Title: UDP-glucuronosyltransferase (UGT2A1) in Gallus gallus

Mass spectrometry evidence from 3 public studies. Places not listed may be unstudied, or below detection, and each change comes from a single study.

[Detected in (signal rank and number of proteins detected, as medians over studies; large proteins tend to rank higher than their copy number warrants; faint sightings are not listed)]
* liver | no. 700 of 5300 (1 study)
* bursa of Fabricius (Gallus gallus with Reticuloendotheliosis virus) | no. 2700 of 5600 (1 study)

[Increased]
* day 15 vs day 1 of chondrogenic culture, in chondrogenic micromass cultures from chicken embryonic limb bud chondroprogenitor cells: quantified only in Day 15 (n=3)